**Mus musculus Cleavage and polyadenylation specificity factor subunit 1 (Cpsf1)**

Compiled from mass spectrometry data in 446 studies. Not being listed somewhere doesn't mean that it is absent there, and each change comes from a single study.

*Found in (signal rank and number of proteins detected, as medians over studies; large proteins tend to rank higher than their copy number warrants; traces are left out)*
activated CD4+ T cells — #380 of 4600 (2 studies, 340 to 420)
MH22a cells — #480 of 6300 (1 study)
MIN6 cells — #570 of 8300 (1 study)
ML-1 cells — #570 of 7000 (1 study)
NSC-34 cells — #610 of 6300 (1 study)
lymph node T cells — #690 of 7000 (1 study)
N9 microglia — #690 of 6300 (1 study)
embryo head — #770 of 7400 (1 study)
E0771 cells — #770 of 6000 (1 study)
femur — #820 of 6200 (1 study)
spermatocytes — #880 of 7000 (1 study)
forearm bone — #870 of 6400 (1 study)
somites — #970 of 7500 (1 study)
round spermatids — #880 of 6100 (2 studies, 670 to 1100)
activated B cells — #990 of 7800 (2 studies, 950 to 1000)
colon epithelium (Mus musculus with Citrobacter rodentium) — #900 of 6300 (1 study)
pelvis — #900 of 6100 (1 study)
B16-F10 cells — #990 of 7400 (1 study)
anterior presomitic mesoderm — #1000 of 7500 (1 study)
spleen B cells — #900 of 5900 (2 studies, 740 to 1100)
naive CD4+ T cells — #740 of 3800 (3 studies, 170 to 1400)
calvaria — #810 of 4600 (1 study)
spinal cord stem cell cultures — #850 of 4900 (1 study)
retinal progenitor cells — #850 of 4700 (1 study)
naive CD8+ T cells — #850 of 4700 (2 studies, 840 to 870)
posterior presomitic mesoderm — #1100 of 7400 (1 study)
neocortex — #950 of 5100 (1 study)
B cells — #1000 of 6000 (3 studies, 620 to 1200)
blood progenitor cells — #1200 of 8300 (1 study)
activated splenocytes — #980 of 5000 (1 study)
cortical GFP-negative cells — #890 of 3900 (2 studies, 880 to 910)
spermatogonia — #1100 of 5900 (2 studies, 880 to 1300)
Th2 cells — #1200 of 7200 (2 studies, 960 to 1500)
LLC cells — #1100 of 5500 (1 study)
spinal cord neural stem cells — #1100 of 5400 (1 study)
forebrain — #1300 of 7600 (1 study)
cortical astrocytes — #1200 of 6500 (1 study)
dendritic cells — #350 of 560 (1 study)
Th17 cells — #1000 of 4600 (2 studies, 620 to 1400)
T cells — #1200 of 6100 (3 studies, 1200 to 2000)
cortical neurons (Mus musculus with West Nile virus) — #1100 of 4800 (1 study)
Y1 cells — #940 of 3400 (1 study)
head — #1200 of 5800 (1 study)
gastruloids — #1200 of 5000 (1 study)
muscle satellite cells — #870 of 2700 (1 study)
CD4+ T cells — #1400 of 6600 (8 studies, middle half 1200 to 1700)
kidney medullary cells — #1100 of 4200 (1 study)
CD8+ T cells — #1400 of 6500 (14 studies, middle half 1100 to 1800)
MutuDC cells — #1400 of 6400 (1 study)
mIMCD-3 cells — #1300 of 5100 (2 studies, 950 to 1700)
subcutaneous adipose tissue — #1700 of 8700 (1 study)
visceral adipose tissue — #1700 of 8700 (1 study)
fibroblasts — #1500 of 6400 (2 studies, 1500 to 1600)
intestinal epithelial cells — #1600 of 7300 (1 study)
cytotoxic T cells — #1500 of 6600 (5 studies, 1200 to 1900)
glomeruli — #1900 of 9700 (1 study)
inhibitory forebrain neurons — #1200 of 3800 (1 study)
bone marrow pro/pre-B cells — #1200 of 4200 (1 study)
thymus — #1700 of 7900 (2 studies, 1700 to 1800)
embryo — #1400 of 5400 (2 studies, 1200 to 1700)
pluripotent stem cells — #1700 of 7000 (1 study)
ileum — #1600 of 6100 (1 study)
orthotopic ovarian tumor — #620 of 930 (1 study)
embryonic cerebral cortex — #1600 of 6200 (2 studies, 220 to 3000)
alveolar type 2 cells — #1300 of 3700 (1 study)
iKras PDAC cells — #1500 of 5100 (1 study)
muscle stem cells — #1600 of 5900 (2 studies, 640 to 2600)
T-cell blasts — #1400 of 4100 (1 study)
colon epithelial cells — #1600 of 5800 (4 studies, 990 to 2200)
bone marrow inflammatory monocytes — #1700 of 6700 (1 study)
embryonic stem cells — #1500 of 5000 (24 studies, middle half 1300 to 2200)
Ba/F3 cells — #1500 of 4900 (3 studies, 1400 to 1800)
marginal zone B cells — #1500 of 4900 (1 study)
splenic marginal zone B cells — #1500 of 4900 (1 study)
neuroblastoma tumor — #2000 of 8200 (2 studies, 1400 to 2500)
AML cells — #1600 of 5600 (1 study)
cardiac outflow tract — #1700 of 6200 (1 study)
neural progenitor cells — #1500 of 4600 (2 studies, 1400 to 1600)
BV-2 cells — #1700 of 6200 (3 studies, 820 to 4000)
distal colon — #1700 of 6000 (1 study)
forebrain excitatory neurons — #1500 of 4700 (1 study)
CLU177 cells — #1400 of 4100 (1 study)
intestinal organoids — #1700 of 5300 (2 studies, 1200 to 2100)
testis — #1800 of 5900 (7 studies, 1500 to 2500)
bone marrow — #2000 of 7600 (2 studies, 2000 to 2100)
microglia — #1800 of 6100 (8 studies, middle half 1600 to 2100)
hepatoma cells — #2200 of 8600 (1 study)
skin fibroblasts — #1700 of 5400 (1 study)
astrocytes — #2000 of 6800 (2 studies, 1100 to 2800)
alveolar macrophages — #1500 of 4000 (1 study)
J774A.1 cells — #1900 of 5900 (1 study)
proximal colon — #1900 of 5900 (1 study)
spleen — #2000 of 7000 (10 studies, middle half 1700 to 2100)
induced regulatory T cells — #1500 of 3800 (1 study)
neural retina — #1900 of 6200 (2 studies, 1800 to 2100)
colon (Mus musculus with Citrobacter rodentium) — #1700 of 4700 (1 study)
MEF cells — #1800 of 5100 (1 study)
spinal cord macrophages — #2200 of 8400 (1 study)
lung tumor — #1700 of 5000 (2 studies, 960 to 2500)
lung adenocarcinoma cells — #1800 of 5500 (1 study)
primary myoblasts — #1800 of 5000 (2 studies, 1400 to 2100)
Hepa 1-6 cells — #1900 of 6100 (2 studies, 1800 to 2100)
MII oocytes — #1800 of 5200 (2 studies, 1800 to 1900)
lineage-negative bone marrow cells — #1600 of 4000 (1 study)
Neuro-2a cells — #2200 of 6900 (3 studies, 1900 to 2200)
C2C12 cells — #2000 of 6100 (2 studies, 1900 to 2100)
natural killer cells — #1800 of 4600 (2 studies, 1300 to 2300)
tail tendon — #1300 of 2300 (1 study)
IMG microglial cells — #2300 of 7700 (2 studies, 2000 to 2600)
preosteoclasts — #2000 of 5600 (1 study)
RAW264.7 cells — #1900 of 5300 (3 studies, 1800 to 2200)
ovary — #2200 of 6900 (2 studies, 1000 to 3400)
lung neutrophils — #1700 of 4000 (2 studies, 1500 to 1800)
spleen T cells — #1500 of 3300 (1 study)
neural stem cells — #1700 of 4000 (3 studies, 1300 to 2100)
splenic CD4+ T cells — #1100 of 1700 (1 study)
bone marrow neutrophils — #1700 of 4100 (2 studies, 1700 to 1800)
brain endothelial cells — #2000 of 5500 (3 studies, 1900 to 2200)
embryonic fibroblasts — #2200 of 6400 (18 studies, middle half 1300 to 2500)
Pfa1 embryonic fibroblasts — #1400 of 2800 (1 study)
immortalized macrophages — #1900 of 4900 (1 study)
hepatocytes — #2300 of 6600 (3 studies, 1200 to 2300)
Pfa1 cells — #1800 of 4100 (1 study)
podocytes — #2100 of 5500 (2 studies, 1900 to 2200)
pancreatic epithelial cells — #2100 of 5400 (1 study)
Hoxb8-FL cells — #1400 of 2600 (1 study)
late 1-cell embryo — #2000 of 5200 (2 studies, 2000 to 2100)
blastocyst — #1900 of 4300 (4 studies, 1400 to 2600)
immortalized bone marrow-derived macrophages — #2000 of 5100 (3 studies, 1300 to 2600)
LM3 cells — #2200 of 5800 (1 study)
liver sinusoidal endothelial cells — #2300 of 6500 (1 study)
pre-B cells — #1600 of 3100 (1 study)
cortical neurons — #2200 of 5800 (6 studies, 1000 to 2600)
brown adipose tissue — #2400 of 7000 (2 studies, 1700 to 3100)
large intestine — #2500 of 7300 (1 study)
BMA3.1A7 cells — #2200 of 5500 (1 study)
preMegE bone marrow progenitors — #1900 of 4200 (1 study)
bone marrow-derived macrophages — #2300 of 6200 (8 studies, middle half 2000 to 2900)
preCFU-E bone marrow progenitors — #1900 of 4400 (1 study)
Hoxb8 progenitor cells — #2000 of 4800 (1 study)
pancreatic islets — #2500 of 7200 (4 studies, 2200 to 2900)
glomerular endothelial cells — #1900 of 4000 (1 study)
oocytes — #1800 of 3700 (3 studies, 1700 to 2000)
pancreas — #2600 of 7400 (2 studies, 1600 to 3600)
liver endothelial cells — #1900 of 4100 (1 study)
lung tumor-derived cells — #1400 of 2000 (1 study)
pancreatic cancer cells — #2600 of 7100 (1 study)
blood myeloid cells — #2400 of 6000 (1 study)
mini-oocytes — #2400 of 6000 (1 study)
striatum — #2700 of 7800 (3 studies, 2200 to 5300)
mesangial cells — #1800 of 3500 (1 study)
NIH-3T3 cells — #2200 of 5300 (6 studies, 1300 to 3200)
cortex — #2600 of 6700 (1 study)
paw skin — #2600 of 6900 (2 studies, 2100 to 3100)
bEnd.3 cells — #2300 of 5300 (2 studies, 2200 to 2400)
lung fibroblasts — #2700 of 7100 (1 study)
lung — #2600 of 6500 (12 studies, middle half 1900 to 3000)
cerebral microvessels — #1500 of 2300 (1 study)
small intestine — #2500 of 6000 (2 studies, 2400 to 2600)
stomach — #2900 of 7700 (3 studies, 1800 to 3800)
morula — #2200 of 4300 (2 studies, 2100 to 2300)
bone marrow monocytes — #2100 of 4100 (1 study)
AML12 cells — #2200 of 4100 (3 studies, 1500 to 2800)
blood basophils — #2100 of 3700 (1 study)
gonadal adipose tissue — #2700 of 6400 (1 study)
sperm — #2200 of 4200 (1 study)
cortical thymic epithelial cells — #1900 of 2900 (1 study)
γδT17 cells — #2700 of 6100 (1 study)
cortical cultures (Mus musculus with Human alphaherpesvirus 1) — #2200 of 4100 (1 study)
retina — #2400 of 4800 (7 studies, 1800 to 2900)
thalamus — #3300 of 8800 (1 study)
dentate gyrus granule cell layer — #2200 of 3700 (1 study)
skeletal muscle — #2900 of 6500 (3 studies, 1900 to 4000)
small cell lung cancer cells — #2700 of 5700 (1 study)
kidney glomerulus — #3300 of 8800 (1 study)
kidney — #2700 of 5800 (18 studies, middle half 2200 to 3100)
hematopoietic progenitor cells — #2900 of 6600 (1 study)
liver — #2800 of 5900 (45 studies, middle half 2200 to 3400)
brain — #3000 of 6900 (17 studies, middle half 2300 to 4200)
colon — #3300 of 8200 (4 studies, 2900 to 4100)
cancer-associated fibroblasts — #2700 of 5500 (1 study)
cortical cultures — #2400 of 4200 (1 study)
full-grown oocytes — #2300 of 3800 (2 studies, 2200 to 2400)
heart left ventricle — #2700 of 5100 (1 study)
heart — #2800 of 5500 (7 studies, 2100 to 3800)
peritoneal mast cells — #2600 of 4700 (1 study)
midbrain — #2700 of 5100 (1 study)
intestine — #3300 of 7800 (2 studies, 2700 to 3900)
primary neurons — #3700 of 9200 (1 study)
CGR8 cells — #3000 of 6000 (1 study)
gastric epithelial cells — #2500 of 4400 (1 study)
hippocampus — #3300 of 7300 (6 studies, 1800 to 4800)
osteoclasts — #2300 of 3500 (1 study)
NCU10K cells — #2300 of 3600 (1 study)
lens — #2200 of 3200 (1 study)
tenocytes — #3100 of 6200 (1 study)
pancreatic cancer organoids — #2800 of 5100 (1 study)
peritoneal exudate cells — #2700 of 4700 (1 study)
glomerulus — #3200 of 6200 (4 studies, 2300 to 4200)
diaphragm — #3300 of 6100 (1 study)
calvarial osteoblasts — #2900 of 4800 (1 study)
Paneth cells — #2800 of 4600 (1 study)
cerebral cortex — #3500 of 6900 (4 studies, 3000 to 4300)
Paneth cells (Mus musculus with Salmonella enterica) — #2800 of 4600 (1 study)
subcutaneous white adipose tissue — #3600 of 7100 (2 studies, 2900 to 4300)
hypothalamus — #3600 of 7100 (2 studies, 3200 to 4000)
dorsal root ganglion — #4000 of 8800 (2 studies)
late 2-cell embryo — #3100 of 5200 (2 studies, 3000 to 3200)
cerebellum — #3500 of 6500 (4 studies, 2800 to 4100)
splenic red pulp macrophages — #3500 of 6400 (1 study)
small intestine epithelium — #3100 of 4900 (1 study)
peritoneal macrophages — #3600 of 6800 (1 study)
B16 cells — #3300 of 5600 (1 study)
pericytes — #3100 of 5000 (1 study)
hippocampal neurons — #3800 of 7300 (2 studies, 3600 to 4000)
nucleus pulposus — #2900 of 4300 (1 study)
cardiomyocytes — #3400 of 5800 (2 studies, 3200 to 3600)
thoracic aorta — #4000 of 7900 (1 study)
cultured microglia — #3800 of 7000 (1 study)
gonadal white adipocytes — #4100 of 7600 (1 study)
kidney tubules — #4500 of 6600 (1 study)
adipose tissue — #4500 of 6500 (1 study)

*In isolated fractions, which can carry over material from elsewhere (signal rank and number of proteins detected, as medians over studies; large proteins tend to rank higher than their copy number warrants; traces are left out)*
liver, nucleus — #200 of 2800 (1 study)
embryonic fibroblasts, chromatin gradient fraction 2 — #190 of 1900 (1 study)
C2C12 cells, nucleus — #380 of 5800 (1 study)
liver, pericentric heterochromatin — #250 of 2100 (1 study)
embryonic stem cells, nuclear extract — #320 of 3200 (2 studies, 300 to 340)
pluripotent stem cells, chromatin — #420 of 5600 (1 study)
pachytene/diplotene/diakinesis spermatocytes, chromatin — #260 of 2000 (1 study)
brain, nucleus — #380 of 3100 (1 study)
brain, pericentric heterochromatin — #390 of 2800 (1 study)
forebrain excitatory neurons, nucleus — #340 of 2100 (1 study)
embryonic stem cells, chromatin — #490 of 3900 (4 studies, 450 to 930)
early differentiated embryonic stem cells, chromatin — #510 of 4200 (1 study)
embryonic fibroblasts, chromatin gradient fraction 3 — #250 of 990 (1 study)
epiblast stem cells, chromatin — #620 of 4000 (1 study)
leptotene/zygotene spermatocytes, chromatin — #400 of 1700 (1 study)
brain endothelial cells, extracellular vesicles — #790 of 4900 (1 study)
SCLC cells, extracellular vesicles — #600 of 2300 (1 study)
embryonic stem cells, nucleus — #830 of 4200 (3 studies, 650 to 1100)
stem cells, chromatin — #890 of 4600 (1 study)
J774 macrophages, light membranes — #830 of 3100 (1 study)
mesothelial cells, membranes — #1200 of 6000 (1 study)
pancreas, soluble fraction — #1100 of 4000 (1 study)
small intestinal epithelial cells, membranes — #1700 of 6400 (1 study)
bone marrow, cytoplasm — #1900 of 7300 (1 study)
bone marrow, membranes — #2100 of 8500 (1 study)

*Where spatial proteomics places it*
nucleus — liver, RAW264.7 cells
nucleus, non-chromatin — E14TG2a cells

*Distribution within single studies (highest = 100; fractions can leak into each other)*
blastocyst 100, MII oocytes 67, late 1-cell embryo 55, morula 53, down to late 2-cell embryo 32
microglia 100, cultured microglia 23, BV-2 cells 21
spleen 100, bone marrow 100, liver 97, large intestine 85, down to skeletal muscle 42
paw skin 100, dorsal root ganglion 42, dorsal spinal cord 30, sciatic nerve 22
fractions of neural stem cells: nucleus 100, whole 24, cytosol 15
fractions of 4T1 cells: small extracellular vesicles 100, large extracellular vesicles 75, 2800 g pellet 53, motile vesicles 37, down to blebbisomes 36

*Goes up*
blastocyst vs full-grown oocyte [blastocysts from C57BL/6J female x PWK/PhJ male mice, cultured in vitro from 8-cell embryos vs full-grown oocytes of C57BL/6J female mice]: 1.8-fold (n=2)
interferon gamma vs untreated [cultured Kras-driven mouse cancer cells (PMXS vector control line)]: 1.5-fold (n=3)
Ant1 knockout vs wild type [hearts of C57BL/6J mice]: quantified only in Ant1 knockout (n=3)
Pkd1nl/nl vs wild type [extracted fraction of kidneys from mice]: 7.4-fold (n=4)

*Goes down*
trametinib plus nintedanib (3 days) vs untreated [secreted proteins in concentrated culture supernatant of mouse 9091 pancreatic cancer cells]: 1.6-fold (n=3)
trametinib plus nintedanib (7 days) vs untreated [secreted proteins in concentrated culture supernatant of mouse 9091 pancreatic cancer cells]: 1.5-fold (n=3)
Compound 27 Elovl1 inhibitor (7 days) vs vehicle [membrane fraction of bone marrow cells from INR leukemic mice co-cultured with bone marrow endothelial cells]: 1.8-fold (n=3)
day 4 neutrophils vs day 0 progenitors, control cells [neutrophils differentiated from mouse Hoxb8 cells for 4 days vs mouse Hoxb8 cell-derived progenitors, before differentiation]: 1.8-fold (n=3)
4 weeks vs 1 week of age [kidney of C57BL/6J mice]: 1.6-fold (n=10)
late 2-cell embryo vs late 1-cell embryo [mouse oocytes and preimplantation embryos]: 1.7-fold (n=3)
high-fat diet vs normal chow diet [liver of adult male C57BL/6J mice]: 1.8-fold (n=2)

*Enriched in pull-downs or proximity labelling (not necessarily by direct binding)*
astrocyte TurboID endfoot pull-down vs tdTomato control pull-down, both PBS-injected [streptavidin pull-downs of biotinylated proteins from isolated cortical blood vessels of adult mice with astrocyte-specific AAV expression]: quantified only in TurboID PBS (n=3)
anti-RBM5 mouse antibody pull-down vs no-antibody control, wild type [brain tissue of wild-type and R6/2 Huntington's disease model mice, co-immunoprecipitation]: 2.7-fold (n=4)
anti-RBM5 rabbit antibody pull-down vs no-antibody control, wild type [brain tissue of wild-type and R6/2 Huntington's disease model mice, co-immunoprecipitation]: 7.5-fold (n=4)
anti-RBM5 mouse antibody pull-down vs no-antibody control, R6/2 model [brain tissue of wild-type and R6/2 Huntington's disease model mice, co-immunoprecipitation]: 3-fold (n=4)
IRSp53-GFP pull-down vs GFP alone, both untreated [anti-GFP pull-downs from mouse CAD cells]: quantified only in IRSp53 untreated (n=5)
AMPK-alpha pull-down vs normal IgG pull-down, after sham injury [immunoprecipitates from lysed sciatic dorsal root ganglia of adult mice]: 9.4-fold (n=2)
AMPK-alpha pull-down vs normal IgG pull-down, after sciatic nerve axotomy [immunoprecipitates from lysed sciatic dorsal root ganglia of adult mice]: 7.3-fold (n=2)
SPIC-GFP pull-down vs wild-type control pull-down, 2i inhibitors and LIF for 3 days [anti-GFP pull-downs from nuclear extracts of mouse E14 embryonic stem cells]: 4.1-fold (n=3)
EU-labelled vs no-EU control, 2 h of NANOG degradation [EU-RNA click-chemistry pull-downs from mouse embryonic stem cells]: quantified only in EU 2 h (n=3)
Biotin-pd7SK pull-down vs scrambled Biotin-scr control [streptavidin pull-downs with biotinylated RNA oligonucleotides from lysate of mouse NSC-34 cells]: 9.7-fold (n=3)
anti-DDX41 pull-down from wild-type vs IgG control pull-down [anti-DDX41 or IgG immunoprecipitates from mouse retina]: 4.1-fold (n=4)

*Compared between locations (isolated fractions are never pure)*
MoVes vs small EVs [extracellular vesicles from mouse 4T1 breast cancer cells]: 2.4-fold lower (n=3)
MoVes vs large EVs [extracellular vesicles from mouse 4T1 breast cancer cells]: 2.3-fold lower (n=3)
brain capillary fraction vs whole brain lysate [Mus musculus]: 3.6-fold higher (n=4)
isolated brain endothelial cells vs full brain tissue [Mus musculus]: 4.3-fold higher (n=4)
nuclear extract vs cytosolic fraction [fractions of E14 mouse embryonic stem cells]: 6.2-fold higher (n=2)
kidney vs liver, ZT7 [Mus musculus nuclear extract]: 1.7-fold lower (n=3)
lung vs liver, ZT7 [Mus musculus nuclear extract]: 2.3-fold lower (n=3)
nucleus vs whole cell input [mouse neural stem cells]: 4.2-fold higher (n=4)
nucleus vs cytosol [mouse neural stem cells]: 6.7-fold higher (n=4)
outer nuclear layer vs photoreceptor segments, in control mice [Mus musculus]: 2.6-fold higher (n=6)
TIS vs parental cell lysate [Mus musculus T-cell blasts]: 6.4-fold lower (n=3)
TIS vs parental cell lysate [Mus musculus T-cell blasts]: 2.6-fold lower (n=3)
exosomes vs parental cell lysate [Mus musculus T-cell blasts]: 12-fold lower (n=3)

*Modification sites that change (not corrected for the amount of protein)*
T734 phosphorylation (Q9EPU4): 4OHT induction of cRAF-ErT2 (2 h) vs non-induced, both with DMSO [Erk1-knockout, Erk2-null mouse embryonic stem cells expressing analogue-sensitive Erk2 Q103A and inducible cRAF-ErT2]: 1.5-fold higher (n=3)